## Oryza sativa LOC_Os10g39440, Hexose transporter, putative, expressed

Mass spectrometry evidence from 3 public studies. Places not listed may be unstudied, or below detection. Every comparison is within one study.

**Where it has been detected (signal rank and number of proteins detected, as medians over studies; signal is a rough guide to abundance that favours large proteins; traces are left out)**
• shoot	rank 550 of 4300 (1 study)
• shoot (Oryza sativa with Rhizoctonia solani)	rank 580 of 4300 (1 study)
• leaf	rank 1800 of 4500 (2 studies, 1500 to 2000)
• leaf (Oryza sativa with Magnaporthe oryzae)	rank 1600 of 2300 (1 study)

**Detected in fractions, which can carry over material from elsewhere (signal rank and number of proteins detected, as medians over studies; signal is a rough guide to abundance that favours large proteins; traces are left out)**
• shoot, extracellular vesicles	rank 550 of 3900 (1 study)
• shoot, extracellular vesicles (Oryza sativa with Rhizoctonia solani)	rank 520 of 3300 (1 study)